Cell-derived extracellular matrix from non-irradiated human UM-UC-3 bladder cancer cells (1 to 324 of 649)

UM-UC-3 is a human muscle-invasive bladder cancer cell line. Here the matrix the cells deposited over a week of culture was kept after the cells were removed with a mild alkaline detergent buffer, and its proteins were identified by label-free mass spectrometry. These cultures served as mock-irradiated controls in a study of fractionated radiation.

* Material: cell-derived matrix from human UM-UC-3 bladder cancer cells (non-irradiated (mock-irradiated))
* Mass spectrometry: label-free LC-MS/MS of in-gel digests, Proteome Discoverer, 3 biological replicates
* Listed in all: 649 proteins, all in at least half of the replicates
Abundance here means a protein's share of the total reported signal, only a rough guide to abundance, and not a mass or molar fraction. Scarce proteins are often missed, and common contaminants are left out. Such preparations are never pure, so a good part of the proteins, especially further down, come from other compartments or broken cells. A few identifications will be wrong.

gene	protein name	abundance (%)	detected in	usual location
VIM	Vimentin	8.9	3/3	cytoplasm and cytoskeleton
RPS11	Small ribosomal subunit protein uS17	7	3/3	cytoplasm and nucleus
CCN1	CCN family member 1	6.9	3/3	secreted
RPS4X	Small ribosomal subunit protein eS4, X isoform	6.3	3/3	cytoplasm and nucleus
EDIL3	EGF-like repeat and discoidin I-like domain-containing protein 3	4.4	3/3	secreted
RPS13	Small ribosomal subunit protein uS15	3.5	3/3	cytoplasm and nucleus
RPS18	Small ribosomal subunit protein uS13	2.8	3/3	cytoplasm
LTBP4	Latent-transforming growth factor beta-binding protein 4	2.5	3/3	secreted and extracellular space
HTRA1	Serine protease HTRA1	2.5	3/3	cell membrane and secreted
RPS3A	Small ribosomal subunit protein eS1	2.5	3/3	cytoplasm and nucleus
ACTB	Actin, cytoplasmic 1	2.4	3/3	cytoplasm and cytoskeleton
RPL31	Large ribosomal subunit protein eL31	2.3	3/3	cytoplasm
HAPLN1	Hyaluronan and proteoglycan link protein 1	2.2	3/3	secreted and extracellular space
RPS7	Small ribosomal subunit protein eS7	1.9	3/3	cytoplasm and cytoskeleton
PLEC	Plectin	1.8	3/3	cytoplasm and cytoskeleton
RPS25	Small ribosomal subunit protein eS25	1.7	3/3	cytoplasm
GAPDH	Glyceraldehyde-3-phosphate dehydrogenase	1.7	3/3	cytoplasm and cytosol
RPS15	Small ribosomal subunit protein uS19	1.5	3/3	cytoplasm
TGFBI	Transforming growth factor-beta-induced protein ig-h3	1.4	3/3	secreted and extracellular space
RPS19	Small ribosomal subunit protein eS19	1.4	3/3	cytoplasm and nucleus
RPS3	Small ribosomal subunit protein uS3	1.3	3/3	cytoplasm and nucleus
MYH9	Myosin-9	1.2	3/3	cytoplasm and cytoskeleton
WNT5A	Protein Wnt-5a	1.1	3/3	secreted and extracellular space
RPS14	Small ribosomal subunit protein uS11	1.1	3/3	cytoplasm and nucleus
RPL17	Large ribosomal subunit protein uL22	1.1	3/3	cytoplasm
RPL23	Large ribosomal subunit protein uL14	1	3/3	cytoplasm
SLC25A5	ADP/ATP translocase 2	0.98	3/3	mitochondrion and membrane
WNT5B	Protein Wnt-5b	0.94	3/3	secreted and extracellular space
RAN	GTP-binding nuclear protein Ran	0.92	3/3	nucleus and cytoplasm
PRSS23	Serine protease 23	0.81	3/3	secreted
RPS23	Small ribosomal subunit protein uS12	0.77	3/3	cytoplasm and cytosol
RPS16	Small ribosomal subunit protein uS9	0.72	3/3	cytoplasm and nucleus
RPL11	Large ribosomal subunit protein uL5	0.57	3/3	nucleus and nucleolus
TNC	Tenascin	0.55	3/3	secreted and extracellular space
KRT8	Keratin, type II cytoskeletal 8	0.55	3/3	cytoplasm and nucleus
RPL10	Large ribosomal subunit protein uL16	0.53	3/3	cytoplasm
ITGAV	Integrin alpha-V	0.49	3/3	cell membrane and cell junction
SEMA3C	Semaphorin-3C	0.45	3/3	secreted
RPS5	Small ribosomal subunit protein uS7	0.42	3/3	cytoplasm and nucleus
RPL27	Large ribosomal subunit protein eL27	0.41	3/3	cytoplasm and cytosol
LAMA5	Laminin subunit alpha-5	0.4	3/3	secreted and extracellular space
EEF1A1	Elongation factor 1-alpha 1	0.4	3/3	cytoplasm and nucleus
HHIP	Hedgehog-interacting protein	0.39	3/3	cell membrane and secreted
THBS1	Thrombospondin-1	0.38	3/3	secreted and cell surface
TFPI	Tissue factor pathway inhibitor	0.37	3/3	secreted and microsome membrane
RPS26	Small ribosomal subunit protein eS26	0.37	3/3	cytoplasm and cytosol
SEMA3A	Semaphorin-3A	0.36	3/3	secreted
GSN	Gelsolin	0.34	3/3	cytoplasm and cytoskeleton
H2BC18	Histone H2B type 2-F	0.33	3/3	nucleus and chromosome
SERPINE1	Plasminogen activator inhibitor 1	0.32	3/3	secreted
MVP	Major vault protein	0.31	3/3	cytoplasm and nucleus
PTX3	Pentraxin-related protein PTX3	0.29	3/3	secreted
RPS15A	Small ribosomal subunit protein uS8	0.29	3/3	cytoplasm and nucleus
YBX1	Y-box-binding protein 1	0.25	3/3	cytoplasm and nucleus
SMOC1	SPARC-related modular calcium-binding protein 1	0.25	3/3	secreted and extracellular space
PKM	Pyruvate kinase PKM	0.24	3/3	cytoplasm and nucleus
CCN2	CCN family member 2	0.24	3/3	secreted and extracellular space
NT5E	5'-nucleotidase	0.23	3/3	cell membrane
RPS2	Small ribosomal subunit protein uS5	0.21	3/3	cytoplasm and nucleus
ATP5F1A	ATP synthase F(1) complex subunit alpha, mitochondrial	0.2	3/3	mitochondrion and cell membrane
LTBP1	Latent-transforming growth factor beta-binding protein 1	0.19	3/3	secreted and extracellular space
NOG	Noggin	0.19	3/3	secreted
RPL26	Large ribosomal subunit protein uL24	0.19	3/3	cytoplasm
RPL22	Large ribosomal subunit protein eL22	0.18	3/3	cytoplasm
APOE	Apolipoprotein E	0.18	3/3	secreted and extracellular space
TGFB1	Transforming growth factor beta-1 proprotein	0.17	3/3	secreted and extracellular space
RPS17	Small ribosomal subunit protein eS17	0.17	3/3	cytoplasm and nucleus
ATP5F1B	ATP synthase F(1) complex subunit beta, mitochondrial	0.16	2/3	mitochondrion
UBA1	Ubiquitin-like modifier-activating enzyme 1	0.16	3/3	cytoplasm and mitochondrion
RPL37A	Large ribosomal subunit protein eL43	0.15	3/3	cytoplasm
RPL38	Large ribosomal subunit protein eL38	0.15	2/3	cytoplasm
MATN2	Matrilin-2	0.15	3/3	secreted
RPL36A	Large ribosomal subunit protein eL42	0.14	3/3	cytoplasm
ANXA2	Annexin A2	0.14	3/3	secreted and extracellular space
RAC1	Ras-related C3 botulinum toxin substrate 1	0.13	3/3	cell membrane and melanosome
ACLY	ATP-citrate synthase	0.13	3/3	cytoplasm and cytosol
ISOC1	Isochorismatase domain-containing protein 1	0.13	3/3	
EZR	Ezrin	0.13	3/3	apical cell membrane and cell projection
RPL24	Large ribosomal subunit protein eL24	0.12	3/3	cytoplasm
CCDC80	Coiled-coil domain-containing protein 80	0.12	3/3	secreted and extracellular space
PLAU	Urokinase-type plasminogen activator	0.12	3/3	secreted
LIMS1	LIM and senescent cell antigen-like-containing domain protein 1	0.12	3/3	cell junction and focal adhesion
H1-0	Histone H1.0	0.12	2/3	nucleus and chromosome
RPS27A	Ubiquitin-ribosomal protein eS31 fusion protein	0.12	3/3	cytoplasm and nucleus
NTN1	Netrin-1	0.12	3/3	secreted and cytoplasm
BMP1	Bone morphogenetic protein 1	0.12	3/3	Golgi and secreted
RPS27	Small ribosomal subunit protein eS27	0.12	3/3	cytoplasm and nucleus
RPS9	Small ribosomal subunit protein uS4	0.1	3/3	cytoplasm and nucleus
CD44	CD44 antigen	0.1	3/3	cell membrane and cell projection
RPS10	Small ribosomal subunit protein eS10	0.1	3/3	cytoplasm and nucleus
RPL30	Large ribosomal subunit protein eL30	0.1	3/3	cytoplasm
LMNA	Prelamin-A/C	0.098	3/3	nucleus and nucleoplasm
TUBA1C	Tubulin alpha-1C chain	0.094	3/3	cytoplasm and cytoskeleton
H3-3A	Histone H3.3	0.091	3/3	nucleus and chromosome
TUBB4B	Tubulin beta-4B chain	0.087	3/3	cytoplasm and cytoskeleton
LMNB1	Lamin-B1	0.086	3/3	nucleus
KRT18	Keratin, type I cytoskeletal 18	0.086	3/3	nucleus and cytoplasm
C19orf53	Leydig cell tumor 10 kDa protein homolog	0.085	3/3	
HNRNPU	Heterogeneous nuclear ribonucleoprotein U	0.084	3/3	nucleus and chromosome
RPL9	Large ribosomal subunit protein uL6	0.083	3/3	cytoplasm
SULF2	Extracellular sulfatase Sulf-2	0.081	3/3	endoplasmic reticulum and Golgi
ANGPTL4	Angiopoietin-related protein 4	0.081	3/3	secreted and extracellular space
RPL23A	Large ribosomal subunit protein uL23	0.079	3/3	cytoplasm and nucleus
FAU	Ubiquitin-like FUBI-ribosomal protein eS30 fusion protein	0.078	2/3	cytoplasm and nucleus
HNRNPC	Heterogeneous nuclear ribonucleoproteins C1/C2	0.076	3/3	nucleus
HSPA8	Heat shock cognate 71 kDa protein	0.075	3/3	cytoplasm and melanosome
PDGFC	Platelet-derived growth factor C	0.074	3/3	cytoplasm and cytosol
KRT7	Keratin, type II cytoskeletal 7	0.074	3/3	cytoplasm
H4C1	Histone H4	0.073	3/3	nucleus and chromosome
HSD17B4	Peroxisomal multifunctional enzyme type 2	0.073	3/3	peroxisome
ILK	Scaffold protein ILK	0.071	3/3	cell junction and focal adhesion
VASP	Vasodilator-stimulated phosphoprotein	0.069	3/3	cytoplasm and cytoskeleton
RPL32	Large ribosomal subunit protein eL32	0.068	3/3	cytoplasm
RPL5	Large ribosomal subunit protein uL18	0.068	3/3	cytoplasm and nucleus
TRIOBP	TRIO and F-actin-binding protein	0.068	3/3	nucleus and cytoplasm
RACK1	Small ribosomal subunit protein RACK1	0.067	3/3	cell membrane and cytoplasm
CDC42	Cell division control protein 42 homolog	0.067	3/3	cell membrane and cytoplasm
RPL18A	Large ribosomal subunit protein eL20	0.065	3/3	cytoplasm
NACA	Nascent polypeptide-associated complex subunit alpha	0.065	3/3	cytoplasm and nucleus
CLU	Clusterin	0.065	3/3	secreted and cytoplasm
C4A	Complement C4-A	0.063	3/3	secreted and synapse
GNB2	Guanine nucleotide-binding protein G(I)/G(S)/G(T) subunit beta-2	0.062	3/3	cytoplasm and perinuclear region
IGFBP3	Insulin-like growth factor-binding protein 3	0.061	3/3	secreted and nucleus
EGFL7	Epidermal growth factor-like protein 7	0.061	3/3	secreted and extracellular space
H1-4	Histone H1.4	0.061	3/3	nucleus and chromosome
RPL35	Large ribosomal subunit protein uL29	0.061	3/3	cytoplasm
CD59	CD59 glycoprotein	0.06	3/3	cell membrane and secreted
RPL13A	Large ribosomal subunit protein uL13	0.059	3/3	cytoplasm
RPS29	Small ribosomal subunit protein uS14	0.059	3/3	cytoplasm and cytosol
POSTN	Periostin	0.056	3/3	Golgi and secreted
MSN	Moesin	0.055	3/3	cell membrane and cytoplasm
KIF5B	Kinesin-1 heavy chain	0.051	3/3	cytoplasm and cytoskeleton
RPS20	Small ribosomal subunit protein uS10	0.051	3/3	cytoplasm
CD55	Complement decay-accelerating factor	0.048	3/3	cell membrane and secreted
RPL8	Large ribosomal subunit protein uL2	0.047	3/3	cytoplasm
RPL7	Large ribosomal subunit protein uL30	0.047	3/3	cytoplasm
RAP1B	Ras-related protein Rap-1b	0.045	3/3	cell membrane and cytoplasm
PGK1	Phosphoglycerate kinase 1	0.045	3/3	cytoplasm and cytosol
AGRN	Agrin	0.044	3/3	secreted and extracellular space
HSP90AA1	Heat shock protein HSP 90-alpha	0.044	3/3	nucleus and cytoplasm
SNRNP70	U1 small nuclear ribonucleoprotein 70 kDa	0.043	3/3	nucleus and nucleoplasm
HNRNPM	Heterogeneous nuclear ribonucleoprotein M	0.043	3/3	nucleus and nucleolus
IMMT	MICOS complex subunit MIC60	0.042	3/3	mitochondrion
RPL28	Large ribosomal subunit protein eL28	0.042	3/3	cytoplasm
FLNA	Filamin-A	0.042	3/3	cytoplasm and cell cortex
SULF1	Extracellular sulfatase Sulf-1	0.041	3/3	endoplasmic reticulum and Golgi
ADAMTS1	A disintegrin and metalloproteinase with thrombospondin motifs 1	0.039	3/3	secreted and extracellular space
MYO1C	Unconventional myosin-Ic	0.039	3/3	cytoplasm and nucleus
IQGAP1	Ras GTPase-activating-like protein IQGAP1	0.039	3/3	cell membrane and nucleus
H1-5	Histone H1.5	0.038	3/3	nucleus and chromosome
ENO1	Alpha-enolase	0.037	3/3	cytoplasm and cell membrane
MYL6	Myosin light polypeptide 6	0.037	2/3	
PRSS12	Neurotrypsin	0.037	3/3	secreted
ATAD3A	ATPase family AAA domain-containing protein 3A	0.036	3/3	mitochondrion
SLC25A6	ADP/ATP translocase 3	0.036	3/3	mitochondrion and membrane
RPL14	Large ribosomal subunit protein eL14	0.036	3/3	cytoplasm
QSOX1	Sulfhydryl oxidase 1	0.035	2/3	Golgi and secreted
PDGFB	Platelet-derived growth factor subunit B	0.035	3/3	secreted
PRNP	Major prion protein	0.035	3/3	cell membrane and Golgi
TLN1	Talin-1	0.034	3/3	cell projection and ruffle membrane
PPIA	Peptidyl-prolyl cis-trans isomerase A	0.034	3/3	cytoplasm and secreted
NPM1	Nucleophosmin	0.033	3/3	nucleus and nucleolus
RPL4	Large ribosomal subunit protein uL4	0.033	3/3	cytoplasm
XRCC5	X-ray repair cross-complementing protein 5	0.033	3/3	nucleus and nucleolus
THSD4	Thrombospondin type-1 domain-containing protein 4	0.032	3/3	secreted and extracellular space
ITGB1	Integrin beta-1	0.032	3/3	cell membrane and cell projection
EEF2	Elongation factor 2	0.032	3/3	cytoplasm and nucleus
CFL1	Cofilin-1	0.031	3/3	nucleus and cytoplasm
H1-2	Histone H1.2	0.03	3/3	nucleus and chromosome
GNAI2	Guanine nucleotide-binding protein G(i) subunit alpha-2	0.03	3/3	cytoplasm and cytoskeleton
HHIPL2	HHIP-like protein 2	0.029	3/3	secreted
CYFIP1	Cytoplasmic FMR1-interacting protein 1	0.029	3/3	cytoplasm and perinuclear region
RPS24	Small ribosomal subunit protein eS24	0.029	3/3	cytoplasm and nucleus
RAB10	Ras-related protein Rab-10	0.029	3/3	cytoplasmic vesicle membrane and Golgi
ADAMTSL4	ADAMTS-like protein 4	0.029	3/3	secreted and extracellular space
SPTAN1	Spectrin alpha chain, non-erythrocytic 1	0.028	3/3	cytoplasm and cytoskeleton
FBN1	Fibrillin-1	0.028	3/3	secreted and extracellular space
H2AC20	Histone H2A type 2-C	0.028	2/3	nucleus and chromosome
ARPC1B	Actin-related protein 2/3 complex subunit 1B	0.027	3/3	cytoplasm and cytoskeleton
PHB2	Prohibitin-2	0.027	3/3	mitochondrion and cytoplasm
RPL27A	Large ribosomal subunit protein uL15	0.027	2/3	cytoplasm
FLOT2	Flotillin-2	0.027	3/3	cell membrane and membrane
MRPS21	Small ribosomal subunit protein bS21m	0.027	2/3	mitochondrion
CRISPLD2	Cysteine-rich secretory protein LCCL domain-containing 2	0.027	3/3	secreted
PHB1	Prohibitin 1	0.027	3/3	mitochondrion and nucleus
RPL29	Large ribosomal subunit protein eL29	0.027	3/3	cytoplasm
AP3B2	AP-3 complex subunit beta-2	0.027	3/3	cytoplasmic vesicle and clathrin-coated vesicle membrane
UACA	Uveal autoantigen with coiled-coil domains and ankyrin repeats	0.026	3/3	nucleus and cytoplasm
GLIPR2	Golgi-associated plant pathogenesis-related protein 1	0.025	3/3	Golgi
VDAC1	Non-selective voltage-gated ion channel VDAC1	0.025	3/3	mitochondrion and cell membrane
ADM	Pro-adrenomedullin	0.025	3/3	secreted
EHD3	EH domain-containing protein 3	0.024	3/3	recycling endosome membrane and cell membrane
PRKDC	DNA-dependent protein kinase catalytic subunit	0.024	3/3	nucleus and nucleolus
COPA	Coatomer subunit alpha	0.024	3/3	cytoplasm and Golgi
RAB8A	Ras-related protein Rab-8A	0.024	3/3	cell membrane and Golgi
RPL21	Large ribosomal subunit protein eL21	0.024	3/3	cytoplasm and cytosol
RPL7A	Large ribosomal subunit protein eL8	0.023	3/3	cytoplasm
HNRNPR	Heterogeneous nuclear ribonucleoprotein R	0.023	3/3	nucleus and microsome
CNP	2',3'-cyclic-nucleotide 3'-phosphodiesterase	0.023	3/3	membrane and melanosome
AHNAK	Neuroblast differentiation-associated protein AHNAK	0.022	3/3	nucleus
RPL3	Large ribosomal subunit protein uL3	0.022	3/3	nucleus and nucleolus
IFIT3	Interferon-induced protein with tetratricopeptide repeats 3	0.022	3/3	cytoplasm and mitochondrion
RPL19	Large ribosomal subunit protein eL19	0.022	3/3	cytoplasm
SLC25A3	Solute carrier family 25 member 3	0.022	3/3	mitochondrion
RPL6	Large ribosomal subunit protein eL6	0.022	3/3	cytoplasm and cytosol
MRPS15	Small ribosomal subunit protein uS15m	0.021	3/3	mitochondrion
CKAP4	Cytoskeleton-associated protein 4	0.021	3/3	endoplasmic reticulum and cell membrane
ARF4	ADP-ribosylation factor 4	0.021	3/3	Golgi and membrane
HSPB1	Heat shock protein beta-1	0.021	3/3	cytoplasm and nucleus
PPL	Periplakin	0.021	3/3	cell junction and desmosome
AHCY	Adenosylhomocysteinase	0.02	3/3	cytoplasm and melanosome
ERLIN2	Erlin-2	0.02	3/3	endoplasmic reticulum
HADHA	Trifunctional enzyme subunit alpha, mitochondrial	0.02	3/3	mitochondrion
ATP5F1C	ATP synthase F(1) complex subunit gamma, mitochondrial	0.02	3/3	mitochondrion
TUBB	Tubulin beta chain	0.02	2/3	cytoplasm and cytoskeleton
SRSF3	Serine/arginine-rich splicing factor 3	0.02	3/3	nucleus and cytoplasm
MYH10	Myosin-10	0.019	3/3	cell projection and lamellipodium
EIF2S2	Eukaryotic translation initiation factor 2 subunit 2	0.019	3/3	cytoplasm and cytosol
ABCE1	ATP-binding cassette sub-family E member 1	0.019	3/3	cytoplasm and mitochondrion
LOXL2	Lysyl oxidase homolog 2	0.019	3/3	secreted and extracellular space
IGFBP4	Insulin-like growth factor-binding protein 4	0.019	3/3	secreted
RPL13	Large ribosomal subunit protein eL13	0.018	3/3	cytoplasm
RHOA	Transforming protein RhoA	0.018	3/3	cell membrane and cytoplasm
HSPD1	60 kDa heat shock protein, mitochondrial	0.018	3/3	mitochondrion
CLEC3B	Tetranectin	0.017	3/3	secreted
EEF1E1	Eukaryotic translation elongation factor 1 epsilon-1	0.017	2/3	cytoplasm and cytosol
DPYSL2	Dihydropyrimidinase-related protein 2	0.017	3/3	cytoplasm and cytosol
ADAMTS5	A disintegrin and metalloproteinase with thrombospondin motifs 5	0.017	3/3	secreted and extracellular space
SEMA3E	Semaphorin-3E	0.017	3/3	secreted
DSP	Desmoplakin	0.017	3/3	cell junction and desmosome
RPL12	Large ribosomal subunit protein uL11	0.017	3/3	cytoplasm
TMEM33	Transmembrane protein 33	0.017	2/3	endoplasmic reticulum and melanosome
HNRNPL	Heterogeneous nuclear ribonucleoprotein L	0.016	3/3	nucleus and nucleoplasm
RPL36AL	Ribosomal protein eL42-like	0.016	3/3	cytoplasm
HSPG2	Basement membrane-specific heparan sulfate proteoglycan core protein	0.016	3/3	secreted and extracellular space
GNAI3	Guanine nucleotide-binding protein G(i) subunit alpha-3	0.016	3/3	cytoplasm and cell membrane
MRPL22	Large ribosomal subunit protein uL22m	0.016	3/3	mitochondrion
SFPQ	Splicing factor, proline- and glutamine-rich	0.016	3/3	nucleus and cytoplasm
SNRPB2	U2 small nuclear ribonucleoprotein B''	0.016	3/3	nucleus
MRPL34	Large ribosomal subunit protein bL34m	0.016	3/3	mitochondrion
F13A1	Coagulation factor XIII A chain	0.015	3/3	cytoplasm and secreted
FLOT1	Flotillin-1	0.015	3/3	cell membrane and endosome
IGF2	Insulin-like growth factor 2	0.015	2/3	secreted
MME	Neprilysin	0.015	3/3	cell membrane
EMILIN2	EMILIN-2	0.015	2/3	secreted and extracellular space
DSTN	Destrin	0.015	3/3	
EXT1	Exostosin-1	0.015	3/3	Golgi and endoplasmic reticulum
CHST7	Carbohydrate sulfotransferase 7	0.015	3/3	Golgi
ITGB4	Integrin beta-4	0.015	2/3	cell membrane and cell junction
DKK1	Dickkopf-related protein 1	0.015	3/3	secreted
RAB5C	Ras-related protein Rab-5C	0.014	3/3	cell membrane and early endosome membrane
TKT	Transketolase	0.014	2/3	
RBMX	RNA-binding motif protein, X chromosome	0.014	3/3	nucleus
SRP14	Signal recognition particle 14 kDa protein	0.014	3/3	cytoplasm
RPS6	Small ribosomal subunit protein eS6	0.014	3/3	cytoplasm and nucleus
CDCP1	CUB domain-containing protein 1	0.014	3/3	cell membrane and secreted
MRPL33	Large ribosomal subunit protein bL33m	0.014	2/3	mitochondrion
MYADM	Myeloid-associated differentiation marker	0.014	2/3	membrane
CHMP4B	Charged multivesicular body protein 4b	0.013	3/3	cytoplasm and cytosol
FERMT3	Fermitin family homolog 3	0.013	3/3	cell projection and podosome
RRBP1	Ribosome-binding protein 1	0.013	3/3	endoplasmic reticulum
GSTA5	Glutathione S-transferase A5	0.013	3/3	cytoplasm
VDAC2	Non-selective voltage-gated ion channel VDAC2	0.013	3/3	mitochondrion and membrane
FLNB	Filamin-B	0.013	3/3	cytoplasm and cell cortex
CD109	CD109 antigen	0.012	3/3	cell membrane
CPNE3	Copine-3	0.012	3/3	nucleus and cytoplasm
DDX17	Probable ATP-dependent RNA helicase DDX17	0.012	3/3	nucleus and nucleolus
FMNL2	Formin-like protein 2	0.012	3/3	cytoplasm
HMGA1	High mobility group protein HMG-I/HMG-Y	0.012	3/3	nucleus and chromosome
YBX3	Y-box-binding protein 3	0.012	3/3	cytoplasm and nucleus
ATP5PO	ATP synthase peripheral stalk subunit OSCP, mitochondrial	0.012	3/3	mitochondrion
ARHGEF2	Rho guanine nucleotide exchange factor 2	0.012	2/3	cytoplasm and cytoskeleton
NOL7	U3 small nucleolar RNA-associated protein NOL7	0.012	3/3	nucleus and nucleolus
MYO1B	Unconventional myosin-Ib	0.012	3/3	
RPL10A	Large ribosomal subunit protein uL1	0.012	3/3	cytoplasm
EPRS1	Bifunctional glutamate/proline--tRNA ligase	0.012	3/3	cytoplasm and cytosol
PGM1	Phosphoglucomutase-1	0.011	3/3	cytoplasm
SNRPD2	Small nuclear ribonucleoprotein Sm D2	0.011	3/3	cytoplasm and cytosol
LIMA1	LIM domain and actin-binding protein 1	0.011	3/3	cytoplasm and cell junction
DARS1	Aspartate--tRNA ligase, cytoplasmic	0.011	3/3	cytoplasm and cytosol
PLAT	Tissue-type plasminogen activator	0.011	2/3	secreted and extracellular space
LDHA	L-lactate dehydrogenase A chain	0.011	3/3	cytoplasm
STOM	Stomatin	0.011	3/3	cell membrane and cytoplasm
ANXA1	Annexin A1	0.011	3/3	nucleus and cytoplasm
HSPA1B	Heat shock 70 kDa protein 1B	0.011	3/3	cytoplasm and cytoskeleton
HSP90B1	Endoplasmin	0.011	3/3	endoplasmic reticulum and sarcoplasmic reticulum lumen
CHST14	Carbohydrate sulfotransferase 14	0.011	3/3	Golgi
PYCR3	Pyrroline-5-carboxylate reductase 3	0.011	3/3	cytoplasm
CCT4	T-complex protein 1 subunit delta	0.011	3/3	cytoplasm and melanosome
ACTR2	Actin-related protein 2	0.011	3/3	cytoplasm and cytoskeleton
MPRIP	Myosin phosphatase Rho-interacting protein	0.011	3/3	cytoplasm and cytoskeleton
PCOLCE2	Procollagen C-endopeptidase enhancer 2	0.011	3/3	secreted
WDR1	WD repeat-containing protein 1	0.01	3/3	cytoplasm and cytoskeleton
MOGS	Mannosyl-oligosaccharide glucosidase	0.01	3/3	endoplasmic reticulum
NRAS	GTPase NRas	0.01	3/3	cell membrane and Golgi
PSIP1	PC4 and SFRS1-interacting protein	0.01	3/3	nucleus
LAMC1	Laminin subunit gamma-1	0.01	3/3	secreted and extracellular space
GNB1	Guanine nucleotide-binding protein G(I)/G(S)/G(T) subunit beta-1	0.01	3/3	
PPIB	Peptidyl-prolyl cis-trans isomerase B	0.01	3/3	virion and endoplasmic reticulum
TPM4	Tropomyosin alpha-4 chain	0.0099	3/3	cytoplasm and cytoskeleton
TFRC	Transferrin receptor protein 1	0.0099	3/3	cell membrane and melanosome
FARP1	FERM, ARHGEF and pleckstrin domain-containing protein 1	0.0099	3/3	cell membrane and synapse
CD47	Leukocyte surface antigen CD47	0.0099	3/3	cell membrane
YES1	Tyrosine-protein kinase Yes	0.0096	3/3	cell membrane and cytoplasm
GNG12	Guanine nucleotide-binding protein G(I)/G(S)/G(O) subunit gamma-12	0.0096	3/3	cell membrane
HADHB	Trifunctional enzyme subunit beta, mitochondrial	0.0094	3/3	mitochondrion and endoplasmic reticulum
NCL	Nucleolin	0.0093	3/3	nucleus and nucleolus
CLIC1	Chloride intracellular channel protein 1	0.0093	3/3	nucleus and cytoplasm
ISG15	Ubiquitin-like protein ISG15	0.0092	3/3	cytoplasm and secreted
GRHPR	Glyoxylate reductase/hydroxypyruvate reductase	0.0092	3/3	
RAB21	Ras-related protein Rab-21	0.009	3/3	endoplasmic reticulum and Golgi
MRPS12	Small ribosomal subunit protein uS12m	0.0089	3/3	mitochondrion
PDGFRL	Platelet-derived growth factor receptor-like protein	0.0088	3/3	secreted
ATP1A1	Sodium/potassium-transporting ATPase subunit alpha-1	0.0088	3/3	cell membrane and basolateral cell membrane
G6PD	Glucose-6-phosphate 1-dehydrogenase	0.0087	3/3	cytoplasm and cytosol
RPS8	Small ribosomal subunit protein eS8	0.0086	3/3	cytoplasm and membrane
CAVIN1	Caveolae-associated protein 1	0.0086	3/3	membrane and caveola
LDHB	L-lactate dehydrogenase B chain	0.0086	3/3	cytoplasm and mitochondrion
LMNB2	Lamin-B2	0.0085	3/3	nucleus
DIPK2A	Divergent protein kinase domain 2A	0.0085	3/3	cytoplasmic vesicle and copi-coated vesicle
EIF4A1	Eukaryotic initiation factor 4A-I	0.0085	3/3	cytoplasm and perinuclear region
GNAS	Guanine nucleotide-binding protein G(s) subunit alpha isoforms XLas	0.0081	3/3	cell membrane and apical cell membrane
TRA2B	Transformer-2 protein homolog beta	0.0081	2/3	nucleus
RPL15	Large ribosomal subunit protein eL15	0.008	3/3	cytoplasm

Among the top-ranked proteins are matrix and secreted components such as CCN1, EDIL3, LTBP4, HTRA1, HAPLN1, TGFBI, tenascin and the Wnt ligands WNT5A and WNT5B. Vimentin heads the list, and ribosomal proteins are plentiful, which reflects cytoskeletal and intracellular material that survives decellularisation.